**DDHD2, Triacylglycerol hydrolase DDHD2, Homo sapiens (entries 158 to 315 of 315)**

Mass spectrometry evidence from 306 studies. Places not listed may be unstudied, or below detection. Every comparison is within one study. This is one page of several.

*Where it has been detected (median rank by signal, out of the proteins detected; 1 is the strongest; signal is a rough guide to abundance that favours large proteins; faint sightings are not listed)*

- SKM-1 cells; rank 4100 of 6000 (1 study)
- MCF-7 cells; rank 4500 of 7100 (2 studies, 3400 to 5500)
- germinal vesicle oocytes; rank 4100 of 6000 (1 study)
- SIG-M5 cells; rank 4100 of 5800 (1 study)
- HFFF-TERT fibroblasts (Homo sapiens with Human betaherpesvirus 5); rank 4700 of 7800 (1 study)
- skin tumor; rank 4300 of 6500 (1 study)
- KM12C cells; rank 4400 of 6800 (1 study)
- Kasumi-1 cells; rank 4100 of 5900 (1 study)
- MIA PaCa-2 cells; rank 4400 of 7000 (3 studies, 3600 to 5800)
- iPSC-derived endothelial cells; rank 4400 of 6700 (1 study)
- GAMG cells; rank 4600 of 7400 (1 study)
- GP2d cells; rank 4400 of 6700 (1 study)
- cervical squamous cell carcinoma cells; rank 4300 of 6300 (1 study)
- embryoid bodies; rank 5100 of 9000 (1 study)
- 22Rv1 cells; rank 4400 of 6700 (3 studies, 3400 to 4400)
- hippocampal graft (Homo sapiens with Mus musculus); rank 4700 of 7600 (1 study)
- Huh7 cells; rank 5400 of 9800 (3 studies, 4300 to 5500)
- fibroblasts (Homo sapiens with human cytomegalovirus); rank 4400 of 6600 (1 study)
- mobilized peripheral blood CD34+ cells; rank 5000 of 8300 (1 study)
- mesenchymal stem cells; rank 4700 of 7500 (1 study)
- HEK293 Flp-In cells; rank 5000 of 8400 (1 study)
- liver sinusoidal endothelial cells; rank 4500 of 6800 (1 study)
- midbrain organoids; rank 4300 of 6300 (1 study)
- H1299 cells; rank 4800 of 7500 (2 studies, 4300 to 5200)
- Huh7 cells (Homo sapiens with SARS coronavirus); rank 4400 of 6500 (1 study)
- fibroblasts; rank 4700 of 7300 (1 study)
- A2780 cells; rank 4700 of 7300 (1 study)
- SW480 cells; rank 5100 of 8500 (2 studies, 4100 to 6100)
- prostate cancer cells; rank 5500 of 9600 (1 study)
- fibroblasts (Homo sapiens with Murine respirovirus); rank 4800 of 7300 (1 study)
- MDA-MB-231 cells; rank 4800 of 7500 (2 studies, 3300 to 6400)
- Flp-In 293 cells; rank 4900 of 7700 (1 study)
- LNCaP cells; rank 5300 of 8800 (1 study)
- liver metastasis; rank 4700 of 7000 (1 study)
- MM.1S cells; rank 4800 of 7100 (2 studies, 3800 to 5700)
- MV4-11 cells; rank 5000 of 7700 (2 studies, 4100 to 5800)
- H460 cells; rank 4600 of 6500 (1 study)
- patient-derived tumoroids; rank 4600 of 6600 (1 study)
- kidney tubular epithelial cells; rank 5400 of 9200 (1 study)
- HT-1080 cells; rank 5200 of 8500 (2 studies, 4700 to 5700)
- T-ALL cells; rank 4900 of 7500 (1 study)
- TIG-3 cells; rank 4600 of 6700 (1 study)
- hTERT RPE-1 cells; rank 4800 of 7100 (1 study)
- pancreatic neuroendocrine neoplasm; rank 4800 of 7000 (1 study)
- SK-N-BE(2) cells; rank 5000 of 7600 (1 study)
- embryonic stem cells; rank 5600 of 9300 (2 studies, 5000 to 6200)
- HaCaT cells; rank 5300 of 8400 (3 studies, 3700 to 6300)
- THP-1 macrophages; rank 4900 of 7100 (1 study)
- SK-MEL-28 cells; rank 6100 of 11000 (1 study)
- VCaP cells; rank 5000 of 7100 (1 study)
- PSN1 cells; rank 5600 of 8900 (1 study)
- foreskin fibroblasts; rank 5600 of 9000 (1 study)
- NCI-H660 cells; rank 5700 of 9500 (1 study)
- head and neck squamous cell carcinoma tumor; rank 5700 of 9200 (1 study)
- MCF10A cells; rank 5400 of 8400 (2 studies, 4700 to 6100)
- leukemic stem/progenitor cells; rank 5300 of 7800 (1 study)
- Ewing sarcoma cells; rank 5100 of 7300 (1 study)
- endothelial colony forming cells; rank 5400 of 8300 (1 study)
- valve interstitial cells; rank 5200 of 7600 (1 study)
- HepG2 cells; rank 5400 of 8200 (6 studies, 5000 to 6000)
- U-87 MG cells; rank 5200 of 7400 (1 study)
- IMR-90 cells; rank 5200 of 7500 (1 study)
- SEM cells; rank 5600 of 8100 (1 study)
- iPSC-derived cardiomyocytes; rank 6500 of 11000 (1 study)
- ARPE-19 cells; rank 5600 of 8300 (1 study)
- HT-29 cells; rank 6100 of 9400 (2 studies, 5700 to 6500)
- ovarian tumor; rank 6100 of 8900 (1 study)
- A375 cells; rank 6300 of 9000 (1 study)
- Merkel cell carcinoma xenograft tumor (Homo sapiens with Mus musculus); rank 7000 of 11000 (1 study)
- induced pluripotent stem cells; rank 6600 of 9600 (1 study)

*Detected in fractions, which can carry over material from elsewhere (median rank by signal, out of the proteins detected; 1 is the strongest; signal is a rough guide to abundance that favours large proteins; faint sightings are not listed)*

- spinal cord, synaptoneurosomes; rank 1500 of 5500 (1 study)

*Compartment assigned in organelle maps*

- cytosol; NCI-H727 cells, Flp-In 293 cells, A549 cells
- cytosol, including cytoskeleton; MCF7 cells, NCI-H322 cells

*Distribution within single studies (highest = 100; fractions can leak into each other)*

- HCC1187 cells 100, HCC1569 cells 81, BT-549 cells 77, HCC1937 cells 51, down to HCC70 cells 33
- HCC38 cells 100, CAL-51 cells 70, MDA-MB-157 cells 69, HCC1419 cells 67, down to MCF7 cells 43
- HCC1599 cells 100, BT-549 cells 63, SUM185PE cells 58, MDA-MB-468 cells 56, down to MDA-MB-231 cells 35
- KG-1 cells 100, KG-1a cells 40, RS4;11 cells 28, EOL-1 cells 28, down to NB4 cells 3
- NALM-6 cells 100, CCRF-HSB-2 cells 95, DND-41 cells 92, ALL-PO cells 88, down to MOLT-13 cells 34
- COR-L24 cells 100, KYSE-270 cells 4, SU.86.86 cells 2, TT cells 2
- adipocytes 100, white adipose tissue 84, stromal vascular fraction 33
- fractions of neural stem cells: cytosol 100, whole 85, nucleus 26

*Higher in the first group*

- human 22Rv1 prostate cancer cells vs human RWPE-1 benign prostate epithelial cells; 22Rv1 prostate cancer cells vs benign RWPE-1 cells, both in MEM: 2.7x (n=3)
- human cerebral organoids derived from stem cells; day 70 vs day 0 of differentiation: 1.3x (n=4)
- human cerebral organoids derived from stem cells; day 120 vs day 0 of differentiation: 1.4x (n=4)
- adipocytes differentiated in culture from stromal vascular fraction cells of human subcutaneous adipose tissue; rosiglitazone vs solvent control: 2.1x (n=7)
- embryoid bodies differentiated from human H9 embryonic stem cells vs human H9 embryonic stem cells; embryoid body differentiation vs undifferentiated stem cells: 1.8x (n=3)
- embryoid bodies differentiated from human HS980 embryonic stem cells vs human HS980 embryonic stem cells; embryoid body differentiation vs undifferentiated stem cells: 1.6x (n=3)
- human HCC827 lung adenocarcinoma cells; gefitinib-resistant HCC827/GR vs parental HCC827: 1.9x (n=3)
- human hiPSC-derived Ngn2-induced neurons vs human hiPSCs; Ngn2-induced neurons (18 days) vs hiPSCs: 10x (n=2)
- H9 human embryonic stem cells differentiating into induced neurons by NGN2 induction; day 2 vs day 0 of neuronal differentiation: 1.9x (n=2)
- H9 human embryonic stem cells differentiating into induced neurons by NGN2 induction; day 4 vs day 0 of neuronal differentiation: 2.9x (n=2)
- H9 human embryonic stem cells differentiating into induced neurons by NGN2 induction; day 6 vs day 0 of neuronal differentiation: 3.8x (n=2)
- H9 human embryonic stem cells differentiating into induced neurons by NGN2 induction; day 8 vs day 0 of neuronal differentiation: 4.4x (n=2); this study has 3 more such comparisons
- human H9 embryonic stem cell-derived induced neurons at day 20 of differentiation; ATG12 knockout vs wild type: 1.7x (n=4)
- human iPSC-derived cells carrying doxycycline-inducible NGN2, cultured feeder-free; day 7 of neuronal induction vs undifferentiated iPSCs: 4.4x (n=3)
- human iPSC-derived cells carrying doxycycline-inducible NGN2, cultured feeder-free; day 14 of neuronal induction vs undifferentiated iPSCs: 5.3x (n=3)
- human iPSC-derived cardiomyocytes; day 60 vs day 5 of maturation, cTnC D65A mutant: 4.4x (n=3)
- human iPSC-derived endothelial cells vs human induced pluripotent stem cells; iPSC-derived endothelial cells (day 21) vs undifferentiated iPSCs: 3.6x (n=3)
- human induced pluripotent stem cells differentiated into keratinocytes in culture; day 17 of differentiation vs day 0: 1.7x (n=5)
- human KOLF2.1J iPSCs differentiated into neurons in culture; day 3 of neuronal differentiation vs undifferentiated iPSCs: 3.3x (n=5)
- human KOLF2.1J iPSCs differentiated into neurons in culture; day 7 of neuronal differentiation vs undifferentiated iPSCs: 7.3x (n=5)
- human KOLF2.1J iPSCs differentiated into neurons in culture; day 10 of neuronal differentiation vs undifferentiated iPSCs: 7.3x (n=5)
- human KOLF2.1J iPSCs differentiated into neurons in culture; day 14 of neuronal differentiation vs undifferentiated iPSCs: 7.1x (n=5); this study has 2 more such comparisons
- human jejunal enteroids derived from adult stem cells; apical-out suspension culture vs Matrigel culture, both in differentiation medium for 6 days: 2.7x (n=4)
- lysosomes isolated by Lyso-IP from human K562 CRISPRi cells (total lysosomal extract); ATP6V1E1 knockdown vs non-targeting control: 2.2x (n=3)
- human LNCaP prostate cancer cells vs human RWPE-1 benign prostate epithelial cells; LNCaP prostate cancer cells vs benign RWPE-1 cells, both in MEM: 1.9x (n=3)
- human LUHMES cells differentiated towards neurons in culture; day 15 of differentiation vs day 0, wild type: 1.7x (n=3)
- primary human myotubes differentiated in culture from skeletal muscle myoblasts in serum-free medium; IGF1 supplementation vs none, day 3 of differentiation: 3.5x (n=4)
- human OCI-Ly18 diffuse large B cell lymphoma cells; EZH2 inhibitor vs DMSO: 1.7x (n=4)
- human OCI-Ly18 diffuse large B cell lymphoma cells; DOT1L inhibitor plus EZH2 inhibitor vs DMSO: 1.8x (n=4)
- human PC3 prostate cancer cells vs human RWPE-1 benign prostate epithelial cells; PC3 prostate cancer cells vs benign RWPE-1 cells, both in MEM: 1.7x (n=3)
- primary proximal tubular epithelial cells cultured from human kidney; hypoxia (1% O2, 24 h) vs normoxia (20% O2, 24 h): 1.5x (n=3)
- in vitro differentiated human SGBS adipocytes; rosiglitazone vs DMSO (4 days): 1.7x (n=4)
- in vitro differentiated human SGBS adipocytes; 10 µM TBBPS vs DMSO (4 days): 1.6x (n=4)
- in vitro differentiated human SGBS adipocytes; rosiglitazone vs DMSO (8 days): 1.9x (n=3)
- in vitro differentiated human SGBS adipocytes; 10 µM TBBPS vs DMSO (8 days): 1.7x (n=4)
- in vitro differentiated human SGBS adipocytes; 10 µM TCBPS vs DMSO (8 days): 1.6x (n=4)
- human naive pluripotent stem cells differentiated in 2D culture toward trophectoderm; 2% DMSO vs N2B27 medium without DMSO: 2x

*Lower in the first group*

- human A549 cells; NS1 G184R vs NS1 G184 virus (dsRNA-binding mutant, F103/M106 background): quantified only in dsRBD mutant FM G184 (n=6)
- primary B cells isolated from human peripheral blood and cultured; EBV infection (2 days) vs uninfected: 1.4x (n=3)
- primary B cells isolated from human peripheral blood and cultured; EBV infection (4 days) vs uninfected: 2x (n=3)
- primary B cells isolated from human peripheral blood and cultured; EBV infection (7 days) vs uninfected: 2.9x (n=3)
- primary B cells isolated from human peripheral blood and cultured; EBV infection (14 days) vs uninfected: 3x (n=3)
- primary B cells isolated from human peripheral blood and cultured; EBV infection (28 days) vs uninfected: 2.1x (n=3)
- surgically resected breast tissue from patients with triple-negative breast cancer; triple-negative breast tumor vs matched adjacent non-tumor tissue: 2.3x (n=9)
- cultured human cells; covalent PIN1 inhibitor CL41 vs DMSO: 1.3x (n=2)
- human HEK293T cells; chronic heat stress 39 °C for 4 days vs 37 °C, wild type: 1.6x (n=3)
- human HEK293T cells; chronic heat stress 39 °C for 4 days vs 37 °C, Hsp90α knockout: 1.8x (n=3)
- human induced pluripotent stem cells 201B7 vs human dermal fibroblasts HDF1388 in culture; iPSC 201B7 vs parental dermal fibroblasts: 2.9x (n=3)
- intestinal biopsies (ileum or colon) from newly diagnosed, treatment-naive patients and healthy controls; Crohn's disease vs healthy control: 1.8x (n=67)
- human Ff-I01 iPSCs differentiated into hepatocyte-like cells in 2D culture; day 17 of differentiation vs day 0 iPSCs: 1.9x (n=2)
- human Ff-I01 iPSCs differentiated into hepatocyte-like cells in 2D culture; day 21 of differentiation vs day 0 iPSCs: 1.7x (n=3)
- human K029A melanoma cells; chronic BRAF-inhibitor resistant vs parental, both DMSO-treated: 1.5x (n=3)
- human NCI-H2030 lung cancer cells; CDS2 knockout vs control sgRNA: 1.6x (n=4)
- human PANC-1 pancreatic cancer cells; PRLX-93936 (500 nM, 10 h) vs DMSO: 1.6x (n=3)
- pancreatic cells differentiated in vitro from human embryonic stem cell line HUES8; day 59 duct-like organoids vs day 13 pancreatic progenitors: 1.6x (n=3)
- human PaTu-8902 pancreatic cancer cells; 500 nM brequinar (7 days) vs DMSO: 1.3x (n=3)
- in vitro differentiated human SGBS adipocytes; 10 µM TBBPA vs DMSO (8 days): 2.5x (n=4)
- human SKOV3-IP1 ovarian cancer cells; 500 nM decitabine vs untreated: 1.7x (n=3)
- human UM-Chor1 chordoma cells expressing Cas9; TBXT-inhibiting DARPin D4 vs control DARPin E3_5, both with non-targeting sgRNA: 1.7x (n=3)

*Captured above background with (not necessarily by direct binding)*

- Sec61b pull-downs from human HEK293 cells; wild-type Sec61b pull-down vs control pull-down: quantified only in Sec61b WT (n=2)
- Sec61b pull-downs from human HEK293 cells; wild-type Sec61b pull-down with ER stress-inducing drug vs control pull-down: quantified only in Sec61b WT + drug (n=2)
- anti-FLAG pull-downs from human HEK293T cells; FLAG-GABARAPL1 pull-down vs control: quantified only in GABARAPL1 WT (n=2)
- streptavidin pull-downs from human HEK293T (Flp-In T-REx 293) cells with tetracycline-induced expression of the biotin ligase BirA*, grown with biotin; PSMC2-BirA* pull-down vs BirA* alone: 5.5x (n=4)
- miniTurbo streptavidin pull-downs from human HEK293T cells; miniTurbo-LRRK2 pull-down vs miniTurbo tag alone: 5x (n=8)

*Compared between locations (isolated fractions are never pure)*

- Homo sapiens A549 cells; late vs early endosomes, infected without amphotericin B: 2.1x higher (n=3)
- Homo sapiens; primary adipocytes vs stromal vascular fraction: 2.7x higher (n=7)
- Homo sapiens CD4+ T cells; nucleus vs cytosol, resting cells: 2.4x lower (n=3)
- Homo sapiens CD4+ T cells; membrane/organelle fraction vs cytosol, resting cells: 1.9x lower (n=3)
- cortical brain tissue of healthy adult humans; isolated cerebral vessels vs bulk cortical tissue: 3.1x lower (n=4)
- Homo sapiens HEK293F cells; nuclear fraction vs cytoplasmic fraction: quantified only in cytoplasm input (n=4)
- human neural stem cells; nucleus vs whole cell input: 3.1x lower (n=4)
- human neural stem cells; nucleus vs cytosol: 3.8x lower (n=4)
- Homo sapiens; islets vs exocrine tissue, non-pregnant: 1.9x higher (n=6)
- Homo sapiens; whole adipose tissue vs stromal vascular fraction: 2.5x higher (n=7)

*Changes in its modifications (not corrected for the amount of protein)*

- S447 phosphorylation (O94830): human BL-2 Burkitt lymphoma cells; 30 min anti-IgM stimulation vs unstimulated, both with DMSO solvent: 2.4x higher (n=2)
- S593 phosphorylation (O94830): human DLD-1 cells; 10% serum (10 min) vs untreated: 3x lower (n=4)
- S593 phosphorylation (O94830): human ML-1 cells; 10% serum (10 min) vs untreated: 2.4x lower (n=4)